CELE_F22D6.2, AN1-type domain-containing protein, Caenorhabditis elegans

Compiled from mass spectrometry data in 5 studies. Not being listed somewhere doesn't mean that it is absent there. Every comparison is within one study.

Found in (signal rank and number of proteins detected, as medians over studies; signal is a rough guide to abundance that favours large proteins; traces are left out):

- whole animal: no. 3400 of 6000 (1 study)
- young adult: no. 3400 of 5400 (1 study)

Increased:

- whole L1 larvae of Caenorhabditis elegans (wild type N2); UV-B (60 mJ/cm2, 6 h) vs mock treatment: 2.2× (n=5)
- whole L1 larvae of Caenorhabditis elegans lin-52(n771) mutants; UV-B (60 mJ/cm2, 6 h) vs mock treatment: 1.9× (n=5)
- whole adult C. elegans worms; day 5 vs day 1 of adulthood, wild type: 2.3× (n=4)
- 1-day-old adult Caenorhabditis elegans wild-type worms; cisplatin (300 ug/ml, 6 h) vs untreated: 2.2× (n=4)
- 1-day-old adult Caenorhabditis elegans sek-1 mutant worms; cisplatin (300 ug/ml, 6 h) vs untreated, in sek-1 mutants: 1.5× (n=4)

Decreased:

- whole adult Caenorhabditis elegans worms fed E. coli HT115; adult day 12 vs adult day 2, both control RNAi: 2.3× (n=5)